**Serum metabolites in septic versus sham-operated mice given 13C-serine (positive-ion LC-MS)**

Cecal ligation and puncture (CLP) induces polymicrobial sepsis by letting gut contents leak from a ligated, punctured cecum; sham mice undergo the same surgery without ligation and puncture. Both groups received saline, an imipenem/cilastatin dose and gavage with fully carbon-13-labelled L-serine at 6 and 18 hours, and serum collected at 24 hours was analysed by untargeted positive-mode LC-MS.

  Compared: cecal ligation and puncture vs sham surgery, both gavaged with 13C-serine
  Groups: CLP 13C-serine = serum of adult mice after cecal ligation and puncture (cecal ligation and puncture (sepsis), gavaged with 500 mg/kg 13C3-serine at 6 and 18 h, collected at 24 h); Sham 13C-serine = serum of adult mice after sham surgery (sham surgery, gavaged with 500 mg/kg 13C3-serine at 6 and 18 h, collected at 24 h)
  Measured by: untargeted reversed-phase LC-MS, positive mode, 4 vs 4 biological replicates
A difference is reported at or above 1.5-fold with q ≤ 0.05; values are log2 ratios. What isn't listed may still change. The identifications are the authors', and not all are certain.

Of 111 compounds tested, 5 were higher and none lower in “CLP 13C-serine” than in “Sham 13C-serine”.

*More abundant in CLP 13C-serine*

| compound | log2 fold change | consistent replicates |
| --- | --- | --- |
| N-Acetylneuraminic acid | +9.4 | 4/4 |
| 1-Methyladenine | +6.6 | 4/4 |
| Nicotinic acid | +4.7 | 4/4 |
| Urocanic acid | +4.2 | 4/4 |
| N-Acetylglucosamine | +2.2 | 4/4 |

Free sialic acid (N-acetylneuraminic acid) shows by far the largest rise; N-acetylglucosamine, which like sialic acid is a product of glycan breakdown, rises more modestly. Urocanic acid, the first intermediate of histidine breakdown, and nicotinic acid also increase.